BNA5, Kynureninase, Candida albicans [Q59QC4]

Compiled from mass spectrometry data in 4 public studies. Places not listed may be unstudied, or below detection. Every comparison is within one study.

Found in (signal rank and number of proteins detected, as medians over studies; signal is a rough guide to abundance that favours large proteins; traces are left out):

* cultured cells; #1200 of 3600 (3 studies, 950 to 2000)
* bone marrow-derived macrophages (Mus musculus with Candida albicans); #4500 of 9300 (1 study)

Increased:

* YNB-NAG vs YNB minimal medium [Candida albicans SC5314 cells]: 5.9x (n=4)
* Lee medium vs YNB minimal medium [Candida albicans SC5314 cells]: 4.4x (n=4)
* Spider medium vs YNB minimal medium [Candida albicans SC5314 cells]: 7.9x (n=4)